Citrate synthase (Csl) in Mus musculus

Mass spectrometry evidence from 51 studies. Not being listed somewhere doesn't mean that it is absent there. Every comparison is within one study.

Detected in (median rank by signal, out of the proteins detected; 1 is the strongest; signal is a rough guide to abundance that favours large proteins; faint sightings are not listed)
sperm; rank 20 of 4200 (3 studies, 15 to 51)
plantaris muscle; rank 68 of 300 (1 study)
testis; rank 590 of 5900 (5 studies, 370 to 1600)
cardiomyocytes; rank 570 of 5500 (1 study)
heart infarct border zone; rank 760 of 2900 (1 study)
reticulocytes; rank 630 of 2000 (1 study)
gastrocnemius muscle; rank 1400 of 4700 (2 studies, 120 to 2700)
cortex; rank 2100 of 6700 (1 study)
heart; rank 1800 of 4600 (11 studies, middle half 1200 to 2500)
IMG microglial cells; rank 2400 of 8300 (1 study)
hypothalamus; rank 2200 of 6700 (2 studies, 290 to 4200)
calvaria; rank 1900 of 4600 (1 study)
brown adipose tissue; rank 1500 of 2600 (3 studies, 91 to 2300)
astrocytes; rank 2500 of 6200 (1 study)
thalamus; rank 3200 of 8800 (1 study)
skeletal muscle; rank 2100 of 3600 (3 studies, 1400 to 2800)
hippocampus; rank 2800 of 6800 (5 studies, 100 to 5400)
hepatoma cells; rank 3500 of 8600 (1 study)
fibroblasts; rank 3500 of 7900 (1 study)
nucleus accumbens; rank 2900 of 5400 (1 study)
cortical cultures; rank 2600 of 4200 (1 study)
cultured hippocampal neurons; rank 2700 of 4400 (1 study)
KPK cells; rank 2500 of 3700 (1 study)
cortical cultures (Mus musculus with Human alphaherpesvirus 1); rank 2800 of 4100 (1 study)
pelvis; rank 3800 of 6100 (1 study)
gonadal adipose tissue; rank 4200 of 6400 (1 study)
brain endothelial cells; rank 4600 of 7200 (1 study)

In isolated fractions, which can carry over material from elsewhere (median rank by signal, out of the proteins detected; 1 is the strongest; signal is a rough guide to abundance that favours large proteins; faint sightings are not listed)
striatum, synaptosomes; rank 210 of 7800 (1 study)
heart, mitochondria; rank 440 of 3000 (1 study)
brown adipocytes, mitochondria; rank 520 of 3200 (1 study)

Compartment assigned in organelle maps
mitochondrion; liver

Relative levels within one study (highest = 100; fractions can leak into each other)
heart 100, skeletal muscle 35, brain 27, gonadal adipose tissue 14, down to subcutaneous white adipose tissue 12

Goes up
brown adipose tissue of mice; 12 weeks high-fat diet vs chow diet, in wild type: 1.5× (n=4)
sorted blood reticulocytes of mice; Ube2h conditional knockout vs wild type: 1.3× (n=3)

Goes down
heart tissue of mice; heterozygous Chchd10 mutant knock-in vs wild type: 2.5× (n=4)